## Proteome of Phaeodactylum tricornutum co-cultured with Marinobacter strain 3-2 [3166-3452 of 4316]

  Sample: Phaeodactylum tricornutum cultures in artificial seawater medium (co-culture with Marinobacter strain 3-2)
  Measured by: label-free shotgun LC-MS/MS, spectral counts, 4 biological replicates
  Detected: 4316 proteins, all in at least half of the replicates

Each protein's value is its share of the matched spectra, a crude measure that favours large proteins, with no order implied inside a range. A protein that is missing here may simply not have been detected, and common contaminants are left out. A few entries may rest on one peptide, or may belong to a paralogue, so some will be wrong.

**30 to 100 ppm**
2785631431 (Ga0264245_2704 dihydrolipoamide dehydrogenase) from Marinobacter sp.; ADY18501.1 (NADH dehydrogenase subunit 4 (mitochondrion)); ADY18524.1 (ribosomal protein L2 (mitochondrion)); ADY18525.1 (ribosomal protein S19 (mitochondrion)); ADY18526.1 (ribosomal protein S3 (mitochondrion)); FAO1 (Peroxisomal bifunctional enzyme {ECO:0000313); FRE3 (Ferric reductase {ECO:0000313); Phatr3_draftJ1540.p1 (Putative uncharacterized protein {ECO:0000313); Phatr3_draftJ1697.p1 (Predicted protein {ECO:0000313); Phatr3_draftJ1714.p1 (Predicted protein {ECO:0000313); Phatr3_draftJ1731.p1 (Predicted protein {ECO:0000313); Phatr3_EG00097.p1; Phatr3_EG00527.p1; Phatr3_EG01095.p1; Phatr3_EG01322.p1; Phatr3_EG01374.p1; Phatr3_EG01594.p1; Phatr3_EG01809.p1; Phatr3_EG02002.p1 (Predicted protein {ECO:0000313); Phatr3_EG02008.p1; Phatr3_EG02211.p1 (Predicted protein {ECO:0000313); Phatr3_EG02215.p1 (Predicted protein {ECO:0000313); Phatr3_EG02243.p1 (Predicted protein {ECO:0000313); Phatr3_EG02307.p1 (Predicted protein {ECO:0000313).
Phatr3_J10972.p1 (Predicted protein {ECO:0000313); Phatr3_J12614.p1 (Predicted protein {ECO:0000313); Phatr3_J12877.p1 (Predicted protein {ECO:0000313); Phatr3_J13093.p1; Phatr3_J13476.p1 (Predicted protein {ECO:0000313); Phatr3_J14756.p1 (Predicted protein {ECO:0000313); Phatr3_J15125.p1 (Predicted protein {ECO:0000313); Phatr3_J16725.p1 (Predicted protein {ECO:0000313); Phatr3_J16850.p1; Phatr3_J1864.p1 (Predicted protein {ECO:0000313); Phatr3_J2271.p1; Phatr3_J25840.p1 (Predicted protein {ECO:0000313); Phatr3_J26061.p1; Phatr3_J26750.p1 (Predicted protein {ECO:0000313); Phatr3_J28818.p1; Phatr3_J29958.p1 (Predicted protein {ECO:0000313); Phatr3_J30160.p1 (Predicted protein {ECO:0000313); Phatr3_J31819.p1 (Predicted protein {ECO:0000313); Phatr3_J33116.p1 (Predicted protein {ECO:0000313); Phatr3_J33189.p1 (Predicted protein {ECO:0000313); Phatr3_J33952.p1 (Predicted protein {ECO:0000313); Phatr3_J35508.p1 (Predicted protein {ECO:0000313); Phatr3_J36006.p1 (Predicted protein {ECO:0000313); Phatr3_J38928.p1 (Predicted protein {ECO:0000313).
Phatr3_J39868.p1 (Predicted protein {ECO:0000313); Phatr3_J40111.p1 (Predicted protein {ECO:0000313); Phatr3_J40578.p1 (Predicted protein {ECO:0000313); Phatr3_J41125.p1 (Predicted protein {ECO:0000313); Phatr3_J41173.p1 (Predicted protein {ECO:0000313); Phatr3_J42441.p1; Phatr3_J42564.p1 (Predicted protein {ECO:0000313); Phatr3_J42768.p1 (Predicted protein {ECO:0000313); Phatr3_J43886.p1 (Predicted protein {ECO:0000313); Phatr3_J44122.p1 (Predicted protein {ECO:0000313); Phatr3_J44232.p1 (ATP-dependent Clp protease proteolytic subunit {ECO:0000256); Phatr3_J44340.p1 (Predicted protein {ECO:0000313); Phatr3_J44646.p1 (Predicted protein {ECO:0000313); Phatr3_J45174.p1 (Predicted protein {ECO:0000313); Phatr3_J45587.p1 (Predicted protein {ECO:0000313); Phatr3_J45749.p1 (Predicted protein {ECO:0000313); Phatr3_J45764.p1 (Predicted protein {ECO:0000313); Phatr3_J45919.p1 (Predicted protein {ECO:0000313); Phatr3_J46027.p1 (Predicted protein {ECO:0000313); Phatr3_J46415.p1 (Predicted protein {ECO:0000313); Phatr3_J46470.p1 (Predicted protein {ECO:0000313); Phatr3_J46593.p1 (Predicted protein {ECO:0000313); Phatr3_J46926.p1 (Predicted protein {ECO:0000313); Phatr3_J47056.p1 (Predicted protein {ECO:0000313).
Phatr3_J47325.p1 (Predicted protein {ECO:0000313); Phatr3_J47656.p1; Phatr3_J47759.p1 (Predicted protein {ECO:0000313); Phatr3_J48580.p1 (Predicted protein {ECO:0000313); Phatr3_J48778.p1 (Predicted protein {ECO:0000313); Phatr3_J48813.p1 (Predicted protein {ECO:0000313); Phatr3_J49182.p1 (Predicted protein {ECO:0000313); Phatr3_J49186.p1 (Predicted protein {ECO:0000313); Phatr3_J49355.p1 (Predicted protein {ECO:0000313); Phatr3_J49913.p1 (Predicted protein {ECO:0000313); Phatr3_J50039.p1 (Predicted protein {ECO:0000313); Phatr3_J50058.p1 (Predicted protein {ECO:0000313); Phatr3_J50148.p1 (Predicted protein {ECO:0000313); Phatr3_J50434.p1 (Predicted protein {ECO:0000313); Phatr3_J50456.p1 (Predicted protein {ECO:0000313); Phatr3_J50482.p1 (Predicted protein {ECO:0000313); Phatr3_J51114.p1 (Predicted protein {ECO:0000313); Phatr3_J5132.p1 (Predicted protein {ECO:0000313); Phatr3_J54072.p1; Phatr3_J54168.p1 (Predicted protein {ECO:0000313); Phatr3_J54621.p1; Phatr3_J54789.p1; Phatr3_J8996.p1; Phatr3_J9235.p1 (DNA-directed RNA polymerase {ECO:0000256).
rpoC1 (DNA-directed RNA polymerase subunit beta').

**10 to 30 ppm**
2785629284 (Ga0264245_0557 pyruvate kinase) from Marinobacter sp.; 2785629668 (Ga0264245_0941 D-3-phosphoglycerate dehydrogenase) from Marinobacter sp.; 2785629966 (Ga0264245_1239 uncharacterized protein DUF262) from Marinobacter sp.; 2785630196 (Ga0264245_1469 polyribonucleotide nucleotidyltransferase) from Marinobacter sp.; 2785631228 (Ga0264245_2501 TetR family transcriptional regulator) from Marinobacter sp.; 2785632032 (Ga0264245_3305 SSU ribosomal protein S6P) from Marinobacter sp.; 2785632676 (Ga0264245_3949 DNA-directed RNA polymerase subunit beta') from Marinobacter sp.; ADY18514.1 (ribosomal protein S2 (mitochondrion)) from Phaeodactylum tricornutum; ADY18533.1 (NADH dehydrogenase subunit 5 (mitochondrion)) from Phaeodactylum tricornutum; AP2SIGMA (Predicted protein {ECO:0000313); AP4SIGMA (Predicted protein {ECO:0000313); CATR2 (Caltractin {ECO:0000313); CSDB (Selenocysteine lyase {ECO:0000313); CSN7 (COP9 SigNalosome subunit 7 {ECO:0000313); CYN (Cyanate hydratase) from Phaeodactylum tricornutum; DGAT2 (Predicted protein {ECO:0000313); DP1; HCDK3 (Predicted protein {ECO:0000313).
Phatr3_draftJ1393.p1 (Predicted protein {ECO:0000313); Phatr3_draftJ1656.p1 (Predicted protein {ECO:0000313); Phatr3_draftJ1717.p1 (Predicted protein {ECO:0000313); Phatr3_draftJ1767.p1 (Predicted protein {ECO:0000313); Phatr3_draftJ218.p1 (Predicted protein {ECO:0000313); Phatr3_draftJ375.p1; Phatr3_draftJ465.p1; Phatr3_EG00577.p1; Phatr3_EG00851.p1; Phatr3_EG01039.p1; Phatr3_EG01206.p1; Phatr3_EG01812.p1; Phatr3_EG01880.p1; Phatr3_EG02201.p1 (Predicted protein {ECO:0000313); Phatr3_EG02433.p1; Phatr3_EG02501.p1 (Predicted protein {ECO:0000313); Phatr3_J11126.p1 (Predicted protein {ECO:0000313); Phatr3_J11273.p1.
Phatr3_J11777.p1 (Serine/threonine-protein phosphatase {ECO:0000256); Phatr3_J12161.p1 (Predicted protein {ECO:0000313); Phatr3_J12420.p1 (Long-chain acyl-CoA synthetase 2 {ECO:0000313); Phatr3_J13125.p1 (Predicted protein {ECO:0000313); Phatr3_J13205.p1 (Predicted protein {ECO:0000313); Phatr3_J13897.p1 (Predicted protein {ECO:0000313); Phatr3_J13922.p1 (Predicted protein {ECO:0000313); Phatr3_J14212.p1 (Predicted protein {ECO:0000313); Phatr3_J14255.p1 (Predicted protein {ECO:0000313); Phatr3_J14998.p1; Phatr3_J15214.p1 (Predicted protein {ECO:0000313); Phatr3_J16018.p1 (Predicted protein {ECO:0000313); Phatr3_J16357.p1 (Predicted protein {ECO:0000313); Phatr3_J16807.p1 (Predicted protein {ECO:0000313); Phatr3_J17885.p1 (Predicted protein {ECO:0000313); Phatr3_J19579.p1 (Predicted protein {ECO:0000313); Phatr3_J29561.p1 (Serine/threonine-protein phosphatase {ECO:0000256); Phatr3_J30502.p1 (Predicted protein {ECO:0000313).
Phatr3_J33007.p1 (Predicted protein {ECO:0000313); Phatr3_J33427.p1 (Predicted protein {ECO:0000313); Phatr3_J33731.p1 (Predicted protein {ECO:0000313); Phatr3_J34514.p1 (Predicted protein {ECO:0000313); Phatr3_J34647.p1 (Predicted protein {ECO:0000313); Phatr3_J34675.p1 (Predicted protein {ECO:0000313); Phatr3_J34746.p1 (Predicted protein {ECO:0000313); Phatr3_J34810.p1 (Predicted protein {ECO:0000313); Phatr3_J35064.p1 (Predicted protein {ECO:0000313); Phatr3_J35644.p1 (Predicted protein {ECO:0000313); Phatr3_J35974.p1 (Predicted protein {ECO:0000313); Phatr3_J36821.p1 (Glycerol-3-phosphate dehydrogenase); Phatr3_J37443.p1 (Predicted protein {ECO:0000313); Phatr3_J38209.p1 (Predicted protein {ECO:0000313); Phatr3_J38508.p1 (Predicted protein {ECO:0000313); Phatr3_J38662.p1 (Predicted protein {ECO:0000313); Phatr3_J39357.p1 (Predicted protein {ECO:0000313); Phatr3_J39430.p1 (Predicted protein {ECO:0000313).
Phatr3_J41029.p1 (Predicted protein {ECO:0000313); Phatr3_J41214.p1 (Anaphase promoting complex subunit 1 {ECO:0000313); Phatr3_J42126.p1 (Predicted protein {ECO:0000313); Phatr3_J42654.p1 (Predicted protein {ECO:0000313); Phatr3_J42906.p1 (Predicted protein {ECO:0000313); Phatr3_J43026.p1 (Predicted protein {ECO:0000313); Phatr3_J43144.p1 (Predicted protein {ECO:0000313); Phatr3_J43158.p1 (Predicted protein {ECO:0000313); Phatr3_J43370.p1 (Predicted protein {ECO:0000313); Phatr3_J43615.p1 (Predicted protein {ECO:0000313); Phatr3_J43683.p1 (Predicted protein {ECO:0000313); Phatr3_J43827.p1 (Predicted protein {ECO:0000313); Phatr3_J43863.p1 (Predicted protein {ECO:0000313); Phatr3_J43896.p1 (Predicted protein {ECO:0000313); Phatr3_J43940.p1 (Predicted protein {ECO:0000313); Phatr3_J43981.p1 (Predicted protein {ECO:0000313); Phatr3_J44041.p1; Phatr3_J44042.p1 (Predicted protein {ECO:0000313).
Phatr3_J44060.p1 (Predicted protein {ECO:0000313); Phatr3_J44101.p1 (Predicted protein {ECO:0000313); Phatr3_J44151.p1; Phatr3_J44174.p1 (5'-Nucleotidase or metallophosphoesterase {ECO:0000313); Phatr3_J44178.p1 (Predicted protein {ECO:0000313); Phatr3_J44181.p1 (Predicted protein {ECO:0000313); Phatr3_J44223.p1 (Predicted protein {ECO:0000313); Phatr3_J44234.p1 (Predicted protein {ECO:0000313); Phatr3_J44273.p1 (Predicted protein {ECO:0000313); Phatr3_J44305.p1 (Predicted protein {ECO:0000313); Phatr3_J44312.p1 (Predicted protein {ECO:0000313); Phatr3_J44492.p1 (Predicted protein {ECO:0000313); Phatr3_J44627.p1; Phatr3_J44631.p1 (Predicted protein {ECO:0000313); Phatr3_J44703.p1 (Predicted protein {ECO:0000313); Phatr3_J44782.p1 (Predicted protein {ECO:0000313); Phatr3_J44784.p1 (Predicted protein {ECO:0000313); Phatr3_J44863.p1 (Predicted protein {ECO:0000313).
Phatr3_J44868.p1 (Predicted protein {ECO:0000313); Phatr3_J44879.p1 (Predicted protein {ECO:0000313); Phatr3_J44922.p1 (Predicted protein {ECO:0000313); Phatr3_J44942.p1 (Predicted protein {ECO:0000313); Phatr3_J44978.p1 (Predicted protein {ECO:0000313); Phatr3_J45204.p1 (Predicted protein {ECO:0000313); Phatr3_J45316.p1 (Predicted protein {ECO:0000313); Phatr3_J45439.p1 (Predicted protein {ECO:0000313); Phatr3_J45841.p1 (Predicted protein {ECO:0000313); Phatr3_J45902.p1 (Predicted protein {ECO:0000313); Phatr3_J45939.p1 (Predicted protein {ECO:0000313); Phatr3_J46109.p1 (Predicted protein {ECO:0000313); Phatr3_J46204.p1 (Predicted protein {ECO:0000313); Phatr3_J46332.p1 (Predicted protein {ECO:0000313); Phatr3_J46780.p1 (Predicted protein {ECO:0000313); Phatr3_J46983.p1 (Predicted protein {ECO:0000313); Phatr3_J47041.p1 (Predicted protein {ECO:0000313); Phatr3_J47093.p1 (Predicted protein {ECO:0000313).
Phatr3_J47182.p1 (Predicted protein {ECO:0000313); Phatr3_J47223.p1 (Predicted protein {ECO:0000313); Phatr3_J47247.p1 (Predicted protein {ECO:0000313); Phatr3_J47410.p1 (Predicted protein {ECO:0000313); Phatr3_J47531.p1 (Predicted protein {ECO:0000313); Phatr3_J47544.p1 (Predicted protein {ECO:0000313); Phatr3_J47569.p1 (Predicted protein {ECO:0000313); Phatr3_J47579.p1 (Predicted protein {ECO:0000313); Phatr3_J47705.p1 (Predicted protein {ECO:0000313); Phatr3_J47720.p1 (Predicted protein {ECO:0000313); Phatr3_J47824.p1 (Predicted protein {ECO:0000313); Phatr3_J47831.p1 (Predicted protein {ECO:0000313); Phatr3_J47885.p1 (Predicted protein {ECO:0000313); Phatr3_J48060.p1 (Predicted protein {ECO:0000313); Phatr3_J48237.p1 (Predicted protein {ECO:0000313); Phatr3_J48263.p1 (Predicted protein {ECO:0000313); Phatr3_J48279.p1 (Predicted protein {ECO:0000313); Phatr3_J48313.p1 (Predicted protein {ECO:0000313).
Phatr3_J48422.p1 (Predicted protein {ECO:0000313); Phatr3_J48427.p1 (Predicted protein {ECO:0000313); Phatr3_J48568.p1 (Predicted protein {ECO:0000313); Phatr3_J48652.p1 (Predicted protein {ECO:0000313); Phatr3_J48745.p1 (Predicted protein {ECO:0000313); Phatr3_J48809.p1; Phatr3_J48810.p1 (Predicted protein {ECO:0000313); Phatr3_J48979.p1 (Predicted protein {ECO:0000313); Phatr3_J49073.p1 (Predicted protein {ECO:0000313); Phatr3_J49238.p1 (Predicted protein {ECO:0000313); Phatr3_J49243.p1 (Predicted protein {ECO:0000313); Phatr3_J49392.p1 (Predicted protein {ECO:0000313); Phatr3_J49414.p1 (Predicted protein {ECO:0000313); Phatr3_J49418.p1 (Predicted protein {ECO:0000313); Phatr3_J49469.p1 (Predicted protein {ECO:0000313); Phatr3_J49528.p1 (Predicted protein {ECO:0000313); Phatr3_J49537.p1 (Predicted protein {ECO:0000313); Phatr3_J49636.p1 (Predicted protein {ECO:0000313).
Phatr3_J49660.p1 (Macrophage migration inhibitory factor {ECO:0000313); Phatr3_J49707.p1 (Predicted protein {ECO:0000313); Phatr3_J49767.p1 (Predicted protein {ECO:0000313); Phatr3_J49892.p1 (Predicted protein {ECO:0000313); Phatr3_J49960.p1 (Predicted protein {ECO:0000313); Phatr3_J50043.p1 (Predicted protein {ECO:0000313); Phatr3_J50177.p1 (Predicted protein {ECO:0000313); Phatr3_J50377.p1 (Predicted protein {ECO:0000313); Phatr3_J50629.p1 (Predicted protein {ECO:0000313); Phatr3_J52304.p1 (Predicted protein {ECO:0000313); Phatr3_J52412.p1 (Chloride channel protein {ECO:0000256); Phatr3_J5286.p1 (Predicted protein {ECO:0000313); Phatr3_J54187.p1 (Predicted protein {ECO:0000313); Phatr3_J54435.p1 (Predicted protein {ECO:0000313); Phatr3_J54726.p1 (Anti-viral guanylate-binding protein {ECO:0000313); Phatr3_J5720.p1 (Predicted protein {ECO:0000313); Phatr3_J6288.p1 (Predicted protein {ECO:0000313); Phatr3_J6433.p1 (Predicted protein {ECO:0000313).
Phatr3_J6934.p1 (Predicted protein {ECO:0000313); Phatr3_J7848.p1 (Predicted protein {ECO:0000313); Phatr3_J8918.p1 (Predicted protein {ECO:0000313); Phatr3_J9319.p1 (Predicted protein {ECO:0000313); Phatr3_J9806.p1 (Predicted protein {ECO:0000313); rpl35 (Large ribosomal subunit protein bL35c) from Phaeodactylum tricornutum; RRP (Ribosomal RNA processing protein {ECO:0000313); SAR1B (Predicted protein {ECO:0000313); SDER1-1 (Predicted protein {ECO:0000313); YP_874488.1 (photosystem II protein Y (chloroplast)) from Phaeodactylum tricornutum.